**B1136D08.130 (Os08g0313200 protein) in Oryza sativa**

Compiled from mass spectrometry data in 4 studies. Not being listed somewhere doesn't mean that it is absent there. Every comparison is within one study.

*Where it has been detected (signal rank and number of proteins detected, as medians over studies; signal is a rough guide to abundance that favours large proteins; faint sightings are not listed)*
leaf  no. 2500 of 8200 (2 studies, 2400 to 2700)
seedling  no. 2200 of 4200 (1 study)
shoot (Oryza sativa with Rhizoctonia solani)  no. 2500 of 4300 (1 study)
shoot  no. 2500 of 4300 (1 study)